## PRXIIB Peroxiredoxin-2B in Arabidopsis thaliana

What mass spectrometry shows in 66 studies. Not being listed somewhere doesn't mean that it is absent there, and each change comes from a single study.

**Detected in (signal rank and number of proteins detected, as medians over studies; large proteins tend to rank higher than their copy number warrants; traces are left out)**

seed  rank 110 of 1400 (3 studies, 81 to 200)
dry seed  rank 160 of 2800 (1 study)
cultured cells  rank 280 of 3500 (3 studies, 150 to 420)
whole plant  rank 360 of 4600 (5 studies, 300 to 1900)
cell suspension culture  rank 380 of 4800 (1 study)
root  rank 390 of 4800 (7 studies, 57 to 1200)
seedling  rank 480 of 3900 (20 studies, middle half 270 to 670)
leaf epidermis (Arabidopsis thaliana with Fusarium graminearum)  rank 530 of 3600 (1 study)
leaf epidermis  rank 650 of 3700 (1 study)
rosette  rank 540 of 2500 (5 studies, 420 to 830)
leaf  rank 600 of 2600 (14 studies, middle half 500 to 780)
seedling (Arabidopsis thaliana with Actinacidiphila cocklensis)  rank 690 of 2400 (1 study)
seedling (Arabidopsis thaliana with Actinacidiphila bryophytorum)  rank 710 of 2400 (1 study)
shoot  rank 950 of 4100 (6 studies, 110 to 2200)
leaf trichomes  rank 530 of 940 (1 study)

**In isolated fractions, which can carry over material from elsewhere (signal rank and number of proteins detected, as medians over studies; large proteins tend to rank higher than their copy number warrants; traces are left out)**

cell suspension culture, soluble fraction  rank 21 of 6000 (1 study)
seed, monosomes  rank 160 of 6300 (1 study)
germinating seed, heat-stable proteome  rank 73 of 490 (1 study)
seed, polysomes  rank 330 of 5300 (1 study)
seedling, heat-stable proteome  rank 130 of 650 (1 study)
hypocotyl, cytosol  rank 500 of 2900 (1 study)

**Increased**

imbibed (48 h) vs after-ripened seeds, monosomal fraction — seeds of Arabidopsis thaliana accession Cvi-0 — 2x (n=3)
Cvi-0 vs Col-0, imbibed seeds, monosomal fraction — seeds of Arabidopsis thaliana accession Cvi-0 vs seeds of Arabidopsis thaliana accession Col-0 — 2.5x (n=3)
Cvi-0 vs Col-0, imbibed seeds, polysomal fraction — seeds of Arabidopsis thaliana accession Cvi-0 vs seeds of Arabidopsis thaliana accession Col-0 — 2.3x (n=3)
150 mM NaCl for 2 days vs untreated, in Col-0 — seedlings of Arabidopsis thaliana Col-0 — 2.2x (n=3)
lon1-1 mutant vs wild type Col-0 — 8-day-old dark-grown seedlings of Arabidopsis thaliana — 1.6x (n=3)
var1-1 mutant vs wild type, under cold stress at 12 °C — whole Arabidopsis thaliana plants — 2x (n=3)

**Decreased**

phosphite vs phosphate-starved — Arabidopsis thaliana suspension cell cultures — 1.5x (n=4)
pNHP2 line vs wild type — leaves of 28-day-old Arabidopsis thaliana plants — 1.6x (n=3)
48 h vs 26 h after imbibition — seeds of Arabidopsis thaliana Col-0 — 1.7x (n=3)

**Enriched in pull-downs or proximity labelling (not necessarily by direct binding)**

SPL-GFP anti-GFP pull-down vs input — anti-GFP pull-downs from nuclear extracts of induced inflorescences of Arabidopsis thaliana pSPL:SPL-GFP pAP1:AP1-GR ap1 cal plants at 9 days after induction vs nuclear extracts of induced inflorescences of Arabidopsis thaliana pSPL:SPL-GFP pAP1:AP1-GR ap1 cal plants at 9 days after induction — 8x (n=4)
M1-linked tetraubiquitin pull-down vs monoubiquitin — pull-downs from leaves of four-week-old Arabidopsis thaliana plants 24 h after inoculation with Pseudomonas syringae pv. maculicola ES4326 — quantified only in M1 chains (n=3)

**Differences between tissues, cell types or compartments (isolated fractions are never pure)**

purified trichomes vs trichome-depleted leaf — Arabidopsis thaliana — 5.2x lower (n=4)